eif4a1b – RNA helicase, Danio rerio

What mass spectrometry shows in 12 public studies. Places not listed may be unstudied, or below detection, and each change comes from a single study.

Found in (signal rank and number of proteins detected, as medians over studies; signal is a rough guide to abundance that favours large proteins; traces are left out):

- larval trunk [rank 140 of 5700 (1 study)]
- testis [rank 150 of 1100 (1 study)]
- atrium [rank 400 of 5300 (1 study)]
- PAC2 cells [rank 470 of 6400 (1 study)]
- ventricle [rank 450 of 5000 (1 study)]
- gastrointestinal tract [rank 300 of 1700 (1 study)]
- liver [rank 530 of 5200 (1 study)]
- heart atrium [rank 390 of 830 (1 study)]
- heart [rank 660 of 1200 (1 study)]
- embryo [rank 1200 of 3800 (1 study)]
- eye [rank 1200 of 2700 (1 study)]
- endothelial cells [rank 1100 of 2000 (1 study)]

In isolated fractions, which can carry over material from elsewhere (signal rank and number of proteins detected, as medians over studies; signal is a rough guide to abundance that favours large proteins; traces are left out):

- lens, nucleus [rank 380 of 1500 (1 study)]
- lens, cortex [rank 420 of 1600 (1 study)]